Sus scrofa coatomer subunit epsilon (XP_003123584.1)

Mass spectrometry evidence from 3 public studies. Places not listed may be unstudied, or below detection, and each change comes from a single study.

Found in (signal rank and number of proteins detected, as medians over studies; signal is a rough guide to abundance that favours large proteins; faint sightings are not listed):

* muscle satellite cells [#710 of 2700 (1 study)]
* skeletal muscle (upper arm) [#900 of 1600 (1 study)]
* skeletal muscle (thigh) [#960 of 1700 (1 study)]
* skeletal muscle [#1100 of 2100 (1 study)]

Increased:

* DMD exon 52 deletion vs wild type, younger than 1 week — skeletal muscle of domestic pigs — 2.4-fold (n=4)